== ybaM Uncharacterized protein YbaM in Escherichia coli ==

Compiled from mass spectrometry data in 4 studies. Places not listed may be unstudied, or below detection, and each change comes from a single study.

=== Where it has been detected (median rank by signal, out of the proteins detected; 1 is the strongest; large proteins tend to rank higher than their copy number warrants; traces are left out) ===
  cultured cells — rank 1600 of 2500 (2 studies, 1400 to 1900)

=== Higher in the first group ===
  ssrA deletion vs wild type, both with pMW118 vector, in Escherichia coli BW25113 cultures carrying the pMW118 vector: 2.1x (n=3)
  tolC ybjP double deletion vs wild type, exponential phase, in Escherichia coli BW25113 cells grown in Mueller Hinton broth, exponential phase: quantified only in ΔtolC ΔybjP exponential (n=3)